== Effect of 24 hours of high light on the leaf proteome of wild-type Arabidopsis thaliana ==

Wild-type Arabidopsis thaliana plants aged five weeks were exposed to high light for 24 hours or kept under control light, and proteins from whole leaves were compared by label-free mass spectrometry. Excess light triggers photoprotective responses in leaves, including synthesis of flavonoids and anthocyanins that screen harmful radiation and scavenge reactive oxygen species.

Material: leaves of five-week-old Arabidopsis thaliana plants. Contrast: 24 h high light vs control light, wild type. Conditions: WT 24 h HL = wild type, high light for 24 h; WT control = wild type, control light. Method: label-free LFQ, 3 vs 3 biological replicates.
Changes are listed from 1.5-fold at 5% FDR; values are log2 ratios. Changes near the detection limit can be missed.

Of 2012 proteins tested, 17 were higher and 7 lower in “WT 24 h HL” than in “WT control”.

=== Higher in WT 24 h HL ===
CHS (Chalcone synthase): +3.6, 3/3 agree, q=3e-05; F3H (Naringenin,2-oxoglutarate 3-dioxygenase): +2.3, 3/3 agree, q=0.0005; CHI3 (Probable chalcone--flavanone isomerase 3): +1.8, 3/3 agree, q=0.002; PAL1 (Phenylalanine ammonia-lyase 1): +1.6, 3/3 agree, q=0.0002; FLS1 (Flavonol synthase/flavanone 3-hydroxylase): +1.5, 3/3 agree, q=0.03; CHI1 (Chalcone--flavanone isomerase 1): +1.0, 3/3 agree, q=0.002; APR3 (5'-adenylylsulfate reductase 3, chloroplastic): +1.0, 3/3 agree, q=0.01; PAP1 (Probable plastid-lipid-associated protein 1, chloroplastic): +0.9, 3/3 agree, q=0.001; NMT3 (Phosphoethanolamine N-methyltransferase 3): +0.8, 3/3 agree, q=0.02; PAL2 (Phenylalanine ammonia-lyase 2): +0.8, 3/3 agree, q=0.02; KAT5 (3-ketoacyl-CoA thiolase 5, peroxisomal): +0.8, 3/3 agree, q=0.01; UGT78D2 (Flavonol 3-O-glucosyltransferase): +0.7, 3/3 agree, q=0.008; THI1 (Thiamine thiazole synthase, chloroplastic): +0.7, 3/3 agree, q=0.003; PAP2 (Probable plastid-lipid-associated protein 2, chloroplastic): +0.7, 3/3 agree, q=0.002; SVR3 (Putative elongation factor TypA-like SVR3, chloroplastic): +0.7, 3/3 agree, q=0.01; PDX11 (Pyridoxal 5'-phosphate synthase subunit PDX1.1): +0.6, 3/3 agree, q=0.006; RHM1 (Trifunctional UDP-glucose 4,6-dehydratase/UDP-4-keto-6-deoxy-D-glucose 3,5-epimerase/UDP-4-keto-L-rhamnose-reductase RHM1): +0.6, 3/3 agree, q=0.007.

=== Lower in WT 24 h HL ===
MEE13.8 (P-loop containing nucleoside triphosphate hydrolases superfamily protein): -1.8, 3/3 agree, q=0.02; F13I12.120 (Thylakoid soluble phosphoprotein): -0.9, 3/3 agree, q=0.02; LIR1 (Light-regulated protein 1, chloroplastic): -0.8, 3/3 agree, q=0.03; At1g04040 (At1g04040/F21M11_2): -0.6, 3/3 agree, q=0.01; PORB (Protochlorophyllide reductase B, chloroplastic): -0.6, 3/3 agree, q=0.02; PHOT1 (Phototropin-1): -0.6, 3/3 agree, q=0.02; ASD1 (Alpha-L-arabinofuranosidase 1): -0.6, 3/3 agree, q=0.02.

The strongest increases are in the phenylpropanoid and flavonoid pathway, with chalcone synthase rising most, alongside PAL1, PAL2, chalcone isomerases, F3H and FLS1. Enzymes for thiamine and vitamin B6 synthesis (THI1, PDX1.1) and plastoglobule fibrillins (PAP1, PAP2) also increase. Protochlorophyllide reductase B and phototropin-1 decrease, in line with down-regulation of chlorophyll synthesis and light sensing under excess light.